Sus scrofa ATP6V1B1 (Vacuolar proton pump subunit B)

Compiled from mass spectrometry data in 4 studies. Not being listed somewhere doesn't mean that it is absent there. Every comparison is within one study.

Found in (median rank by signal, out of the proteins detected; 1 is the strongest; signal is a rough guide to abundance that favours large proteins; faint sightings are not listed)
- kidney	no. 520 of 3300 (1 study)
- glomerulus	no. 840 of 1400 (1 study)
- pancreatic ductal organoids	no. 2800 of 8300 (1 study)
- pancreas	no. 3400 of 6900 (1 study)